IGF2R Fibronectin type-II domain-containing protein in Cavia porcellus [A0A286XCM2]

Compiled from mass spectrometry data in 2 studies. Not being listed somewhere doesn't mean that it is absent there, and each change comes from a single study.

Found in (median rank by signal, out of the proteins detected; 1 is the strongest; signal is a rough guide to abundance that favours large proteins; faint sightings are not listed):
sclera	no. 100 of 6100 (1 study)
choroid	no. 230 of 6700 (1 study)
retina	no. 3800 of 6600 (1 study)

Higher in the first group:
aortic constriction plus isoproterenol heart failure vs sham control, in left ventricle free wall of guinea pig hearts: 1.4x (n=4)